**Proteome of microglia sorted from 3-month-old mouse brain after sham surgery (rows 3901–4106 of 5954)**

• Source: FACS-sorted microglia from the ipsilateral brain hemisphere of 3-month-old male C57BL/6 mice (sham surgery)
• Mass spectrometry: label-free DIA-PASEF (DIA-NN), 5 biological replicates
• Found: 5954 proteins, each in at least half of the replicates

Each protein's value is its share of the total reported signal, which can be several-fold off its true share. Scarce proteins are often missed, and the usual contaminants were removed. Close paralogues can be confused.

| gene name | protein id | name | abundance (ppm) |
| --- | --- | --- | --- |
| Hhex | P43120 | Hematopoietically-expressed homeobox protein Hhex | 27 |
| Kansl3 | A2RSY1 | KAT8 regulatory NSL complex subunit 3 | 27 |
| Uchl1 | Q9R0P9 | Ubiquitin carboxyl-terminal hydrolase isozyme L1 | 27 |
| Aim2 | Q91VJ1 | Interferon-inducible protein AIM2 | 27 |
| Rps6kc1 | Q8BLK9 | Ribosomal protein S6 kinase delta-1 | 27 |
| Pvalb | P32848 | Parvalbumin alpha | 27 |
| Myh14 | Q6URW6 | Myosin-14 | 27 |
| Evpl | Q9D952 | Envoplakin | 27 |
| Dis3l2 | Q8CI75 | DIS3-like exonuclease 2 | 27 |
| Tbc1d23 | Q8K0F1 | TBC1 domain family member 23 | 27 |
| Wdr74 | Q8VCG3 | WD repeat-containing protein 74 | 27 |
| Tnpo2 | Q99LG2 | Transportin-2 | 27 |
| Kif2a | P28740 | Kinesin-like protein KIF2A | 27 |
| Tmem167a | Q9CR64 | Protein kish-A | 27 |
| Gatb | Q99JT1 | Glutamyl-tRNA(Gln) amidotransferase subunit B, mitochondrial | 27 |
| Lipe | P54310 | Hormone-sensitive lipase | 27 |
| Ehmt1 | Q5DW34 | Histone-lysine N-methyltransferase EHMT1 | 27 |
| Xab2 | Q9DCD2 | Pre-mRNA-splicing factor SYF1 | 27 |
| Ankrd11 | E9Q4F7 | Ankyrin repeat domain-containing protein 11 | 27 |
| Mpc2 | Q9D023 | Mitochondrial pyruvate carrier 2 | 27 |
| Aldh1l2 | Q8K009 | Mitochondrial 10-formyltetrahydrofolate dehydrogenase | 27 |
| Rreb1 | Q3UH06 | Ras-responsive element-binding protein 1 | 27 |
| Mrpl18 | Q9CQL5 | Large ribosomal subunit protein uL18m | 27 |
| Riox1 | Q9JJF3 | Ribosomal oxygenase 1 | 27 |
| Eif2b2 | Q99LD9 | Translation initiation factor eIF2B subunit beta | 27 |
| Sil1 | Q9EPK6 | Nucleotide exchange factor SIL1 | 27 |
| Dmac2l | Q9CRA7 | ATP synthase subunit s, mitochondrial | 27 |
| Plcl1 | Q3USB7 | Inactive phospholipase C-like protein 1 | 27 |
| Pdcd4 | Q61823 | Programmed cell death protein 4 | 27 |
| Card19 | Q9D1I2 | Caspase recruitment domain-containing protein 19 | 27 |
| Hikeshi | Q9DD02 | Protein Hikeshi | 27 |
| Cds2 | Q99L43 | Phosphatidate cytidylyltransferase 2 | 27 |
| Rfc2 | Q9WUK4 | Replication factor C subunit 2 | 27 |
| Imp4 | Q8VHZ7 | U3 small nucleolar ribonucleoprotein protein IMP4 | 27 |
| Nt5dc1 | Q8C5P5 | 5'-nucleotidase domain-containing protein 1 | 27 |
| Kansl2 | Q8BQR4 | KAT8 regulatory NSL complex subunit 2 | 27 |
| Prr12 | E9PYL2 | Proline-rich protein 12 | 27 |
| Atpaf1 | Q811I0 | ATP synthase mitochondrial F1 complex assembly factor 1 | 27 |
| Znf787 | Q8BIF9 | Zinc finger protein 787 | 27 |
| Retreg1 | Q8VE91 | Reticulophagy regulator 1 | 27 |
| Serpinb6 | Q60854 | Serpin B6 | 27 |
| Cd84 | Q18PI6 | SLAM family member 5 | 27 |
| Bcap29 | Q61334 | B-cell receptor-associated protein 29 | 27 |
| Xrcc1 | Q60596 | DNA repair protein XRCC1 | 27 |
| Glt8d1 | Q6NSU3 | Glycosyltransferase 8 domain-containing protein 1 | 27 |
| Tmed3 | Q78IS1 | Transmembrane emp24 domain-containing protein 3 | 27 |
| Dcaf1 | Q80TR8 | DDB1- and CUL4-associated factor 1 | 27 |
| Naa15 | Q80UM3 | N-alpha-acetyltransferase 15, NatA auxiliary subunit | 27 |
| Aven | Q9D9K3 | Cell death regulator Aven | 27 |
| Tab1 | Q8CF89 | TGF-beta-activated kinase 1 and MAP3K7-binding protein 1 | 27 |
| Meaf6 | Q2VPQ9 | Chromatin modification-related protein MEAF6 | 27 |
| Hspa14 | Q99M31 | Heat shock 70 kDa protein 14 | 27 |
| Mt-Cyb | P00158 | Cytochrome b | 27 |
| Ints6l | Q8BND4 | Integrator complex subunit 6-like | 27 |
| Guk1 | Q64520 | Guanylate kinase | 27 |
| Spast | Q9QYY8 | Spastin | 27 |
| Fbxo28 | Q8BIG4 | F-box only protein 28 | 27 |
| Smad4 | P97471 | Mothers against decapentaplegic homolog 4 | 27 |
| Ing4 | Q8C0D7 | Inhibitor of growth protein 4 | 27 |
| Rab3gap1 | Q80UJ7 | Rab3 GTPase-activating protein catalytic subunit | 27 |
| Enpp5 | Q9EQG7 | Ectonucleotide pyrophosphatase/phosphodiesterase family member 5 | 27 |
| Chmp5 | Q9D7S9 | Charged multivesicular body protein 5 | 26 |
| Foxo3 | Q9WVH4 | Forkhead box protein O3 | 26 |
| Reps1 | O54916 | RalBP1-associated Eps domain-containing protein 1 | 26 |
| Mrps16 | Q9CPX7 | Small ribosomal subunit protein bS16m | 26 |
| Ehmt2 | Q9Z148 | Histone-lysine N-methyltransferase EHMT2 | 26 |
| Dab2 | P98078 | Disabled homolog 2 | 26 |
| Yipf3 | Q3UDR8 | Protein YIPF3 | 26 |
| Cenpc | P49452 | Centromere protein C | 26 |
| Trim56 | Q80VI1 | E3 ubiquitin-protein ligase TRIM56 | 26 |
| Mrgbp | Q9DAT2 | MRG/MORF4L-binding protein | 26 |
| Trem2 | Q99NH8 | Triggering receptor expressed on myeloid cells 2 | 26 |
| Tnfrsf1b | P25119 | Tumor necrosis factor receptor superfamily member 1B | 26 |
| Tradd | Q3U0V2 | Tumor necrosis factor receptor type 1-associated DEATH domain protein | 26 |
| Aldh3b1 | Q80VQ0 | Aldehyde dehydrogenase family 3 member B1 | 26 |
| Rbm4 | Q8C7Q4 | RNA-binding protein 4 | 26 |
| Serinc1 | Q9QZI8 | Serine incorporator 1 | 26 |
| Ubr5 | Q80TP3 | E3 ubiquitin-protein ligase UBR5 | 26 |
| Foxp1 | P58462 | Forkhead box protein P1 | 26 |
| Gga3 | Q8BMI3 | ADP-ribosylation factor-binding protein GGA3 | 26 |
| S100b | P50114 | Protein S100-B | 26 |
| Olfm1 | O88998 | Noelin | 26 |
| Rras2 | P62071 | Ras-related protein R-Ras2 | 26 |
| Alcam | Q61490 | CD166 antigen | 26 |
| Arhgap5 | P97393 | Rho GTPase-activating protein 5 | 26 |
| Tbcel | Q8C5W3 | Tubulin-specific chaperone cofactor E-like protein | 26 |
| Pgm2l1 | Q8CAA7 | Glucose 1,6-bisphosphate synthase | 26 |
| Urod | P70697 | Uroporphyrinogen decarboxylase | 26 |
| Brd9 | Q3UQU0 | Bromodomain-containing protein 9 | 26 |
| Cfl2 | P45591 | Cofilin-2 | 26 |
| Btbd17 | Q9DB72 | BTB/POZ domain-containing protein 17 | 26 |
| Cul4a | Q3TCH7 | Cullin-4A | 26 |
| Svil | Q8K4L3 | Supervillin | 26 |
| Man2a2 | Q8BRK9 | Alpha-mannosidase 2x | 26 |
| Osbp | Q3B7Z2 | Oxysterol-binding protein 1 | 26 |
| Dennd4c | A6H8H2 | DENN domain-containing protein 4C | 26 |
| Zmynd11 | Q8R5C8 | Zinc finger MYND domain-containing protein 11 | 26 |
| Vps37a | Q8CHS8 | Vacuolar protein sorting-associated protein 37A | 26 |
| Bltp3a | B2KF50 | Bridge-like lipid transfer protein family member 3A | 26 |
| Eipr1 | Q8K0G5 | EARP and GARP complex-interacting protein 1 | 26 |
| Snx29 | Q9D3S3 | Sorting nexin-29 | 26 |
| Ampd2 | Q9DBT5 | AMP deaminase 2 | 26 |
| Slc17a7 | Q3TXX4 | Vesicular glutamate transporter 1 | 26 |
| Polr1f | Q78WZ7 | DNA-directed RNA polymerase I subunit RPA43 | 26 |
| Ipo9 | Q91YE6 | Importin-9 | 26 |
| Mup2 | P11589 | Major urinary protein 2 | 26 |
| Vps4a | Q8VEJ9 | Vacuolar protein sorting-associated protein 4A | 26 |
| Shfl | Q8CAK3 | Shiftless antiviral inhibitor of ribosomal frameshifting protein homolog | 26 |
| Spg21 | Q9CQC8 | Maspardin | 26 |
| Fam107b | Q3TGF2 | Protein FAM107B | 26 |
| Evi2a | P20934 | Protein EVI2A | 26 |
| Mkrn1 | Q9QXP6 | E3 ubiquitin-protein ligase makorin-1 | 26 |
| Gsta4 | P24472 | Glutathione S-transferase A4 | 26 |
| Slc1a3 | P56564 | Excitatory amino acid transporter 1 | 26 |
| Cdk7 | Q03147 | Cyclin-dependent kinase 7 | 26 |
| Mtco1 | P00397 | Cytochrome c oxidase subunit 1 | 26 |
| Rap2b | P61226 | Ras-related protein Rap-2b | 26 |
| Dlg1 | Q811D0 | Disks large homolog 1 | 26 |
| Fam117b | Q3U3E2 | Protein FAM117B | 26 |
| Vcpip1 | Q8CDG3 | Deubiquitinating protein VCPIP1 | 26 |
| Herc4 | Q6PAV2 | Probable E3 ubiquitin-protein ligase HERC4 | 26 |
| Elf2 | Q9JHC9 | ETS-related transcription factor Elf-2 | 26 |
| Samsn1 | P57725 | SAM domain-containing protein SAMSN-1 | 26 |
| Cttn | Q60598 | Src substrate cortactin | 26 |
| Siglech | B7ZMQ5 | Sialic acid binding Ig-like lectin H | 26 |
| Prkca | P20444 | Protein kinase C alpha type | 26 |
| Ciz1 | A2AN61 | CDKN1A interacting zinc finger protein 1 | 26 |
| Opa3 | Q505D7 | Optic atrophy 3 protein homolog | 26 |
| Drg2 | Q9QXB9 | Developmentally-regulated GTP-binding protein 2 | 26 |
| Sdhaf4 | Q8BTE0 | Succinate dehydrogenase assembly factor 4, mitochondrial | 26 |
| Hps1 | O08983 | BLOC-3 complex member HPS1 | 26 |
| Ndufb2 | Q9CPU2 | NADH dehydrogenase [ubiquinone] 1 beta subcomplex subunit 2, mitochondrial | 26 |
| Naa38 | Q9D2U5 | N-alpha-acetyltransferase 38, NatC auxiliary subunit | 25 |
| Rabggta | Q9JHK4 | Geranylgeranyl transferase type-2 subunit alpha | 25 |
| Cebpb | P28033 | CCAAT/enhancer-binding protein beta | 25 |
| Rab22a | P35285 | Ras-related protein Rab-22A | 25 |
| Nxt2 | Q3UNA4 | NTF2-related export protein 2 | 25 |
| Nr2c1 | Q505F1 | Nuclear receptor subfamily 2 group C member 1 | 25 |
| Irf9 | Q61179 | Interferon regulatory factor 9 | 25 |
| Akr1e2 | Q9DCT1 | 1,5-anhydro-D-fructose reductase | 25 |
| Rassf5 | Q5EBH1 | Ras association domain-containing protein 5 | 25 |
| Stx17 | Q9D0I4 | Syntaxin-17 | 25 |
| Clasrp | Q8CFC7 | CLK4-associating serine/arginine rich protein | 25 |
| Aldh1l1 | Q8R0Y6 | Cytosolic 10-formyltetrahydrofolate dehydrogenase | 25 |
| Zfp36l2 | P23949 | mRNA decay activator protein ZFP36L2 | 25 |
| Ado | Q6PDY2 | 2-aminoethanethiol dioxygenase | 25 |
| Grwd1 | Q810D6 | Glutamate-rich WD repeat-containing protein 1 | 25 |
| Igsf6 | P0C6B7 | Immunoglobulin superfamily member 6 | 25 |
| Smim12 | Q78RX3 | Small integral membrane protein 12 | 25 |
| Cyfip2 | Q5SQX6 | Cytoplasmic FMR1-interacting protein 2 | 25 |
| Atad2b | E9Q166 | ATPase family, AAA domain containing 2B | 25 |
| Cpt1a | P97742 | Carnitine O-palmitoyltransferase 1, liver isoform | 25 |
| Ifih1 | Q8R5F7 | Interferon-induced helicase C domain-containing protein 1 | 25 |
| Dnajb14 | Q149L6 | DnaJ homolog subfamily B member 14 | 25 |
| Prpf18 | Q8BM39 | Pre-mRNA-splicing factor 18 | 25 |
| Rel | P15307 | Proto-oncogene c-Rel | 25 |
| Eogt | Q8BYW9 | EGF domain-specific O-linked N-acetylglucosamine transferase | 25 |
| Med9 | Q8VCS6 | Mediator of RNA polymerase II transcription subunit 9 | 25 |
| Grn | P28798 | Progranulin | 25 |
| Nln | Q91YP2 | Neurolysin, mitochondrial | 25 |
| Akirin2 | B1AXD8 | Akirin-2 | 25 |
| Bap1 | Q99PU7 | Ubiquitin carboxyl-terminal hydrolase BAP1 | 25 |
| Bag4 | Q8CI61 | BAG family molecular chaperone regulator 4 | 25 |
| Fbxl20 | Q9CZV8 | F-box/LRR-repeat protein 20 | 25 |
| Map2k4 | P47809 | Dual specificity mitogen-activated protein kinase kinase 4 | 25 |
| Lig3 | P97386 | DNA ligase 3 | 25 |
| Taf9b | Q6NZA9 | Transcription initiation factor TFIID subunit 9B | 25 |
| Sap30 | O88574 | Histone deacetylase complex subunit SAP30 | 25 |
| Odr4 | Q4PJX1 | Protein odr-4 homolog | 25 |
| Usp10 | P52479 | Ubiquitin carboxyl-terminal hydrolase 10 | 25 |
| Ampd3 | O08739 | AMP deaminase 3 | 25 |
| Aplf | Q9D842 | Aprataxin and PNK-like factor | 25 |
| Acta1 | P68134 | Actin, alpha skeletal muscle | 25 |
| Ube3c | Q80U95 | Ubiquitin-protein ligase E3C | 25 |
| Cactin | Q9CS00 | Splicing factor Cactin | 25 |
| Maea | Q4VC33 | E3 ubiquitin-protein transferase MAEA | 25 |
| Pold2 | O35654 | DNA polymerase delta subunit 2 | 25 |
| Pik3c3 | Q6PF93 | Phosphatidylinositol 3-kinase catalytic subunit type 3 | 25 |
| Mrpl37 | Q921S7 | Large ribosomal subunit protein mL37 | 25 |
| Tdrd7 | Q8K1H1 | Tudor domain-containing protein 7 | 25 |
| Ctu2 | Q3U308 | Cytoplasmic tRNA 2-thiolation protein 2 | 25 |
| Mnat1 | P51949 | CDK-activating kinase assembly factor MAT1 | 25 |
| Mrpl22 | Q8BU88 | Large ribosomal subunit protein uL22m | 25 |
| Ciao3 | Q7TMW6 | Cytosolic iron-sulfur assembly component 3 | 25 |
| Fam32a | Q9CR80 | Protein FAM32A | 25 |
| Rpia | P47968 | Ribose-5-phosphate isomerase | 25 |
| Ppm1l | Q8BHN0 | Protein phosphatase 1L | 25 |
| Ophn1 | Q99J31 | Oligophrenin-1 | 25 |
| Inpp1 | P49442 | Inositol polyphosphate 1-phosphatase | 25 |
| Ciapin1 | Q8WTY4 | Anamorsin | 25 |
| Pde12 | Q3TIU4 | 2',5'-phosphodiesterase 12 | 25 |
| Wdr36 | Q3TAQ9 | WD repeat domain 36 | 25 |
| Phc2 | Q9QWH1 | Polyhomeotic-like protein 2 | 25 |
| Rnpc3 | Q3UZ01 | RNA-binding region-containing protein 3 | 25 |
| Spen | Q62504 | Msx2-interacting protein | 25 |
| Fxr2 | Q9WVR4 | RNA-binding protein FXR2 | 25 |
| Endog | O08600 | Endonuclease G, mitochondrial | 25 |
| Stmn2 | P55821 | Stathmin-2 | 25 |
| Tpst2 | O88856 | Protein-tyrosine sulfotransferase 2 | 25 |
| Fdx1 | P46656 | Adrenodoxin, mitochondrial | 25 |
| Ints3 | Q7TPD0 | Integrator complex subunit 3 | 25 |
| Arap1 | Q4LDD4 | Arf-GAP with Rho-GAP domain, ANK repeat and PH domain-containing protein 1 | 25 |
| Ube2g1 | P62254 | Ubiquitin-conjugating enzyme E2 G1 | 25 |
| Rhot1 | Q8BG51 | Mitochondrial Rho GTPase 1 | 25 |
| Itga9 | B8JK39 | Integrin alpha-9 | 24 |
| Arl4c | P61208 | ADP-ribosylation factor-like protein 4C | 24 |